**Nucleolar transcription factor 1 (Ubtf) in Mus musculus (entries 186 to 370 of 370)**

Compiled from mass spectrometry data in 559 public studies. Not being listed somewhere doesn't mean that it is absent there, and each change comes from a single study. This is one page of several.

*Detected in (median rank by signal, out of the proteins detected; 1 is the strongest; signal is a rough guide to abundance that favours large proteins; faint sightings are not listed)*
• subcutaneous adipose tissue  rank 2000 of 6200 (2 studies, 1500 to 2400)
• Paneth cells  rank 1700 of 4600 (1 study)
• CT26 cells  rank 1200 of 2100 (1 study)
• colon absorptive progenitor cells  rank 1000 of 1600 (1 study)
• large intestine  rank 2200 of 7300 (1 study)
• ileum  rank 1600 of 3800 (2 studies, 1000 to 2100)
• kidney abscess (Mus musculus with Staphylococcus aureus)  rank 1200 of 2100 (1 study)
• colon enterocytes  rank 990 of 1500 (1 study)
• mast cells  rank 2100 of 6600 (1 study)
• circle of Willis  rank 1600 of 4000 (1 study)
• reprogrammed hepatocytes  rank 1600 of 3800 (1 study)
• cardiomyocytes  rank 2000 of 5800 (2 studies, 1600 to 2400)
• cortical cultures  rank 1400 of 2700 (2 studies, 390 to 2300)
• lung  rank 1900 of 5400 (16 studies, middle half 1300 to 2300)
• brain endothelial cells  rank 1700 of 4300 (5 studies, 800 to 3000)
• tendon  rank 1300 of 2300 (1 study)
• cultured microglia  rank 2200 of 7000 (1 study)
• tenocytes  rank 2100 of 6200 (1 study)
• Pfa1 embryonic fibroblasts  rank 1200 of 1900 (1 study)
• small intestine  rank 2100 of 6000 (2 studies, 1100 to 3000)
• MIN6 cells  rank 2100 of 5600 (2 studies, 1600 to 2500)
• hepatocytes  rank 2000 of 5300 (4 studies, 1400 to 2200)
• colon (Mus musculus with Citrobacter rodentium)  rank 1900 of 4700 (1 study)
• Hepa 1-6 cells  rank 2500 of 7800 (1 study)
• astrocytes  rank 2300 of 6800 (2 studies, 2100 to 2500)
• stomach  rank 2500 of 7700 (3 studies, 1700 to 2700)
• NCU10K cells  rank 1700 of 3600 (1 study)
• kidney  rank 2200 of 5800 (15 studies, middle half 1700 to 2900)
• lung neutrophils  rank 1800 of 4000 (2 studies, 1800 to 1900)
• mammary tumor cells  rank 1500 of 2800 (2 studies, 1100 to 2000)
• kidney cortex  rank 1200 of 1800 (1 study)
• distal colon  rank 2300 of 6000 (1 study)
• thoracic aorta  rank 2600 of 7900 (1 study)
• dorsal root ganglion  rank 2600 of 7900 (3 studies, 2100 to 3100)
• Pfa1 cells  rank 1900 of 4100 (1 study)
• thalamus  rank 2800 of 8800 (1 study)
• sciatic nerve  rank 2500 of 7000 (3 studies, 1700 to 3000)
• bone marrow-derived dendritic cells  rank 1700 of 3200 (1 study)
• heart  rank 2100 of 4800 (14 studies, middle half 1600 to 2500)
• colon  rank 2000 of 4400 (8 studies, middle half 1800 to 2200)
• brain  rank 2400 of 6000 (26 studies, middle half 1600 to 3300)
• aorta  rank 2100 of 4600 (2 studies, 1900 to 2400)
• muscle  rank 1900 of 3500 (2 studies, 1800 to 1900)
• Hoxb8-derived macrophages  rank 2100 of 4300 (1 study)
• mini-oocytes  rank 2500 of 6000 (1 study)
• MPC3 cells  rank 1700 of 2500 (1 study)
• striatum  rank 2700 of 6500 (5 studies, 1700 to 3900)
• proximal colon  rank 2500 of 5900 (1 study)
• synovial fluid cells  rank 1900 of 3100 (1 study)
• sublingual gland  rank 2100 of 3900 (1 study)
• alveolar macrophages  rank 2100 of 4000 (1 study)
• subcutaneous white adipose tissue  rank 2800 of 7100 (2 studies)
• cortical cultures (Mus musculus with Human alphaherpesvirus 1)  rank 2200 of 4100 (1 study)
• cerebral cortex  rank 2800 of 6600 (9 studies, middle half 2300 to 3300)
• 3T3-L1 adipocytes  rank 1900 of 3000 (1 study)
• prefrontal cortex  rank 2800 of 6200 (3 studies, 2600 to 2800)
• gonadal adipose tissue  rank 2800 of 6400 (1 study)
• hippocampus  rank 2700 of 5800 (17 studies, middle half 2200 to 3300)
• liver  rank 2600 of 5400 (59 studies, middle half 2000 to 3100)
• pancreatic cancer organoids  rank 2600 of 5100 (1 study)
• hippocampal neurons  rank 3200 of 7300 (2 studies, 3000 to 3300)
• brown adipose tissue  rank 2700 of 5300 (6 studies, 740 to 3300)
• calvarial osteoblasts  rank 2600 of 4800 (1 study)
• quadriceps muscle  rank 2400 of 4000 (1 study)
• submandibular gland  rank 2400 of 3900 (1 study)
• mixed forebrain culture  rank 2300 of 3300 (1 study)
• pericytes  rank 2900 of 5000 (1 study)
• right ventricle  rank 2900 of 4900 (1 study)
• left ventricle  rank 3000 of 5100 (2 studies, 2800 to 3200)
• soleus muscle  rank 3000 of 5000 (3 studies, 2900 to 3300)
• Hoxb8-derived neutrophils  rank 2600 of 3900 (1 study)
• primary hepatocytes  rank 3000 of 4900 (2 studies, 2600 to 3500)
• midbrain  rank 3100 of 5100 (1 study)
• cecum  rank 2900 of 4200 (1 study)
• kidney tubules  rank 3600 of 6100 (2 studies, 3300 to 3900)
• round spermatids  rank 4100 of 7000 (1 study)
• hypothalamus  rank 4000 of 6600 (2 studies, 3800 to 4200)
• hippocampal graft (Homo sapiens with Mus musculus)  rank 4500 of 7600 (1 study)

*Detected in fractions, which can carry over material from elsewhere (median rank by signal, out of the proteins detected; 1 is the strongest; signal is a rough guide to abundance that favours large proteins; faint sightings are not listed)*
• embryonic stem cells, mitotic chromosomes  rank 23 of 3100 (1 study)
• forebrain excitatory neurons, nucleus  rank 91 of 2100 (1 study)
• embryonic stem cells, nuclear extract  rank 110 of 3200 (2 studies, 73 to 150)
• embryonic stem cells, chromatin  rank 140 of 3500 (5 studies, 120 to 330)
• early differentiated embryonic stem cells, chromatin  rank 150 of 4200 (1 study)
• embryonic stem cells, nucleus  rank 160 of 4200 (3 studies, 150 to 400)
• iKras PDAC cells, RNA-bound proteins (OOPS interface)  rank 150 of 2200 (1 study)
• liver, pericentric heterochromatin  rank 160 of 2100 (1 study)
• pluripotent stem cells, chromatin  rank 250 of 5600 (1 study)
• epiblast stem cells, chromatin  rank 240 of 4000 (1 study)
• brain, pericentric heterochromatin  rank 250 of 2800 (1 study)
• embryonic stem cells, acid-extracted histones  rank 170 of 1200 (1 study)
• B16-F10 cells, protein aggregates  rank 220 of 1400 (1 study)
• C2C12 cells, nucleus  rank 470 of 5800 (1 study)
• Neuro-2a cells, insoluble fraction  rank 230 of 800 (1 study)
• stem cells, chromatin  rank 570 of 4600 (1 study)
• leptotene/zygotene spermatocytes, chromatin  rank 370 of 1700 (1 study)
• retina outer nuclear layer, outer nuclear layer  rank 540 of 3200 (1 study)
• brain, nucleus  rank 550 of 3100 (1 study)
• cerebral cortex, cytosol  rank 930 of 8200 (1 study)
• liver, nucleus  rank 540 of 2800 (1 study)
• liver, post-nuclear supernatant  rank 640 of 3800 (1 study)
• hippocampus, cytosol  rank 1000 of 7800 (1 study)
• pancreas, soluble fraction  rank 780 of 4000 (1 study)
• liver, nuclear extract  rank 1100 of 6500 (1 study)
• brain endothelial cells, extracellular vesicles  rank 1000 of 4900 (1 study)
• RAW264.7 cells, phagosomes  rank 780 of 2800 (1 study)
• spinal cord, insoluble fraction  rank 950 of 3800 (1 study)
• bone marrow, cytoplasm  rank 1300 of 7300 (1 study)
• kidney, nuclear extract  rank 1400 of 7200 (1 study)
• hepatic stellate cells, cytosol  rank 930 of 3100 (1 study)
• small intestinal epithelial cells, membranes  rank 1400 of 6400 (1 study)
• lung, nuclear extract  rank 1600 of 7400 (1 study)
• bone marrow, membranes  rank 1700 of 8500 (1 study)
• C2C12 cells, cytoplasm  rank 1500 of 6900 (1 study)
• small intestinal epithelial cells, cytosol  rank 1300 of 4900 (1 study)
• MH-S cells, extracellular vesicles  rank 1300 of 4300 (1 study)
• mesothelial cells, membranes  rank 1700 of 6000 (1 study)
• cerebral cortex, synaptoneurosomes  rank 2300 of 8600 (1 study)
• hippocampus, synaptosomes  rank 2400 of 8100 (1 study)

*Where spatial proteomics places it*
• nuclear chromatin  E14TG2a cells
• chromatin  E14TG2a cells

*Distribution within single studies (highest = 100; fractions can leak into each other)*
• blastocyst 100, morula 63, 8-cell embryo 48, 4-cell embryo 15, down to late 1-cell embryo 12
• microglia 100, BV-2 cells 22, cultured microglia 18
• cerebellum 100, cerebral cortex 43, hippocampus 43
• small intestine 100, large intestine 51, lung 45, stomach 38, down to bone marrow 15
• paw skin 100, sciatic nerve 55, dorsal spinal cord 30, dorsal root ganglion 22
• fractions of neural stem cells: nucleus 100, whole 22, cytosol 19
• cerebellum 100, olfactory bulb 77, frontal cortex 45, hippocampus 41, down to tectum 38

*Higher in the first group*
• mouse oocytes and preimplantation embryos | 8-cell embryo vs 4-cell embryo | 3.3× (n=3)
• secreted proteins in concentrated culture supernatant of mouse 9091 pancreatic cancer cells | trametinib plus nintedanib (7 days) vs untreated | quantified only in 9091 day 7 (n=3)
• blastocysts from C57BL/6J female x PWK/PhJ male mice, cultured in vitro from 8-cell embryos vs full-grown oocytes of C57BL/6J female mice | blastocyst vs full-grown oocyte | quantified only in Blastocyst (n=2)
• EpCAM+ colonic epithelial cells sorted from distal colon of C57BL/6 mice | wild-type C. rodentium-attached cells (6 dpi) vs uninfected | 1.4× (n=3)
• EpCAM+ colonic epithelial cells sorted from distal colon of C57BL/6 mice | CRM12 C. rodentium-attached cells (6 dpi) vs uninfected | 1.5× (n=3)
• mouse embryonic fibroblasts and early iPSC colonies during reprogramming with Yamanaka factors | CYLD-deficient vs wild-type, day 4 of reprogramming | 1.6× (n=3)
• mouse embryonic fibroblasts and early iPSC colonies during reprogramming with Yamanaka factors | day 3 vs day 0 of reprogramming, wild-type | 2.3× (n=3)
• mouse embryonic fibroblasts and early iPSC colonies during reprogramming with Yamanaka factors | day 3 vs day 0 of reprogramming, CYLD-deficient | 2.1× (n=3)
• ribosome-associated proteins enriched by RAPIDASH from mouse E14 embryonic stem cells vs ribosome-containing sucrose cushion pellet from mouse E14 embryonic stem cells | RAPIDASH eluate vs sucrose cushion pellet | 1.9× (n=3)
• mouse embryonic stem cell-derived gastruloids | 96 h vs 0 h | 1.6× (n=3)
• cultured mouse keratinocytes co-cultured with dermal fibroblasts | Foxn1 overexpression vs GFP control, both in normoxia | 1.5×
• cultured mouse keratinocytes co-cultured with dermal fibroblasts | Foxn1 overexpression vs GFP control, both in hypoxia | 1.5×
• mouse MBEC4 brain microvascular endothelial cells | low arginine vs normal arginine medium, both with DMSO | 1.5× (n=3)
• mouse MBEC4 brain microvascular endothelial cells | low arginine vs normal arginine medium, both with GCN2iB | 1.7× (n=3)
• CD11b-positive microglia isolated from cerebrum of mice | APP NL-G-F knock-in vs wild type, 12 months old | 1.8× (n=3)
• cultured NG2-positive pericytes from mouse skin | siRNA knockdown vs negative control siRNA | 1.7× (n=3)
• sorted male germ cells from mouse testis | round spermatids vs late diplotene spermatocytes | 11× (n=3)
• superior mesenteric artery of 14-week-old mice | smooth muscle-specific LRP1 knockout vs wild type | 2.1× (n=4)
• testis of 11-month-old male mice | human aromatase overexpression (AROM+) vs wild type | 2.2× (n=3)

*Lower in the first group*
• splenic CD23+ B cells from mice, purified and stimulated in vitro | TLR9 ligand added vs none, in wild-type B cells stimulated with anti-IgM and anti-CD40 | 1.4× (n=4)
• splenic CD23+ B cells from mice, purified and stimulated in vitro | TLR9 ligand added vs none, in Rock1 knockout B cells stimulated with anti-IgM and anti-CD40 | 1.4× (n=4)
• B cells purified from lymph nodes of adult C57BL/6 mice | anti-IgM (40 h) vs naive | 1.5× (n=3)
• B cells purified from lymph nodes of adult C57BL/6 mice | anti-IgM + anti-CD40 (40 h) vs naive | 2× (n=3)
• B cells purified from lymph nodes of adult C57BL/6 mice | anti-IgM + anti-CD40 + IL-4 (40 h) vs naive | 1.9× (n=3)
• B cells purified from lymph nodes of adult C57BL/6 mice | anti-IgM + IL-4 (40 h) vs naive | 1.6× (n=3)
• brain of C57BL/6J mice | 4 weeks vs 1 week of age | 1.6× (n=9)
• CD8+ T cells from wild-type mice | CD3/CD28 stimulation for 48 h vs not stimulated, Foxk1 knockout | 1.5× (n=4)
• neutrophils differentiated from mouse Hoxb8 cells for 4 days vs mouse Hoxb8 cell-derived progenitors, before differentiation | day 4 neutrophils vs day 0 progenitors, control cells | 3.1× (n=3)
• immortalized bone-marrow-derived macrophages from mice | Pam3CSK4 (100 ng/mL, 6 h) vs untreated | 1.8× (n=3)
• immortalized bone-marrow-derived macrophages from mice | Pam3CSK4 priming then transfected Kdo2-lipid A vs untreated | 2.2× (n=3)
• kidney of C57BL/6J mice | 4 weeks vs 1 week of age | 2.1× (n=10)
• cytoplasmic fraction of livers from 3-month-old C57BL/6 mice | hepatocyte-specific Atg7 knockout vs control | 6.3×
• mouse macrophages in culture | Neisseria OMVs (50 µg/mL, 24 h) vs PBS | 1.7× (n=3)
• macrophages differentiated in culture from mouse Hoxb8 progenitors with M-CSF | LPS (100 ng/ml, 24 h) vs untrained | 1.5× (n=4)
• oocytes isolated from mouse ovaries | postnatal day 15 vs day 10 | 39× (n=6)
• pancreatic islets of female mice | beta-cell Vps41 knockout vs floxed control | 1.6× (n=3)
• sorted male germ cells from mouse testis | early pachytene vs zygotene spermatocytes | 1.8× (n=3)
• flow-sorted splenic CD4+ T cells from Plasmodium chabaudi-infected mice at day 6 of infection | activated (CD11a-positive) vs control (CD11a-negative) CD4+ T cells, in wild-type mice | 1.5× (n=3)
• subcutaneous white adipose tissue of male C57BL/6J mice | cold (5 °C) vs thermoneutral (30 °C), 3 weeks | 1.5× (n=5)

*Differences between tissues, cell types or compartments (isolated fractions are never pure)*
• Mus musculus | brain capillary fraction vs whole brain lysate | 5.1× higher (n=4)
• Mus musculus | isolated brain endothelial cells vs full brain tissue | 16× higher (n=4)
• Mus musculus | cerebellum vs frontal cortex | 2.2× higher (n=8)
• Mus musculus | dentate gyrus granule cells vs CA pyramidal cells | 5.5× higher (n=2)
• fractions of E14 mouse embryonic stem cells | nuclear extract vs cytosolic fraction | 33× higher (n=2)
• Mus musculus | villi vs crypts, both pair-fed | 2.8× lower (n=7)
• Mus musculus | kidney vs brain | 1.4× higher (n=2)
• Mus musculus liver | pericentric heterochromatin vs whole nuclei, liver | 15× higher (n=3)
• Mus musculus nuclear extract | lung vs liver, ZT7 | 2× lower (n=3)
• mouse neural stem cells | nucleus vs whole cell input | 4.6× higher (n=4)
• mouse neural stem cells | nucleus vs cytosol | 4.8× higher (n=4)
• Mus musculus | outer nuclear layer vs photoreceptor segments, in control mice | 5.5× higher (n=6)
• Mus musculus T-cell blasts | TIS vs parental cell lysate | 11× lower (n=3)
• Mus musculus T-cell blasts | exosomes vs parental cell lysate | 21× lower (n=3)
• Mus musculus T-cell blasts | TIS vs parental cell lysate | 9.7× lower (n=3)
• Mus musculus T-cell blasts | exosomes vs parental cell lysate | 7.2× lower (n=3)

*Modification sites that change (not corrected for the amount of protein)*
• S389 phosphorylation (P25976): mouse Ba/F3 pro-B cells expressing JAK2 | JAK2 V617F vs wild-type JAK2, both untreated | 2.2× lower (n=4)
• S484 phosphorylation (P25976): mouse Ba/F3 pro-B cells expressing JAK2 | EPO vs untreated, wild-type JAK2 | 3.7× higher (n=4)
• S484 phosphorylation (P25976): quiescent primary lung fibroblasts from mice, grown to confluence in culture | 32 °C vs 37 °C, both in 350 mOsm/l medium | 2.7× lower (n=2)